Mus musculus B7U582, Heat shock protein 70-2

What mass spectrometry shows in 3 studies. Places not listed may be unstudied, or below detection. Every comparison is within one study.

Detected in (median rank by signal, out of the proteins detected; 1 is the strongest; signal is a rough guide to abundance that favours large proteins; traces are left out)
* muscle; #1100 of 3500 (1 study)
* AML12 cells; #1900 of 4100 (1 study)
* posterior presomitic mesoderm; #4600 of 7800 (1 study)
* somites; #5100 of 7800 (1 study)
* anterior presomitic mesoderm; #5200 of 7800 (1 study)